HDAC1 Histone deacetylase 1 in Gallus gallus

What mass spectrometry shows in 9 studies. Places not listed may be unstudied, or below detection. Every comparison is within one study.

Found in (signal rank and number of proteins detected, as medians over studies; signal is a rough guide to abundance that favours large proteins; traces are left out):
  DT40 cells [rank 860 of 5100 (2 studies, 620 to 1100)]
  midbrain [rank 1000 of 5800 (1 study)]
  bursa of Fabricius (Gallus gallus with Reticuloendotheliosis virus) [rank 1300 of 5600 (1 study)]
  liver [rank 2200 of 5300 (1 study)]
  embryonic fibroblasts [rank 1600 of 2300 (1 study)]
  DF-1 cells [rank 2000 of 2800 (1 study)]
  brain [rank 3000 of 6300 (1 study)]

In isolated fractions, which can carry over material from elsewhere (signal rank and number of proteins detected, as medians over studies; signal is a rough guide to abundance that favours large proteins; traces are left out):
  DT40 cells, chromatin [rank 300 of 4200 (1 study)]

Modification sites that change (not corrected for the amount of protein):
  S421 phosphorylation (P56517): chicken embryos (blastoderm) | 4 h incubation at 37.8 °C vs diapause | 1.3x higher (n=3)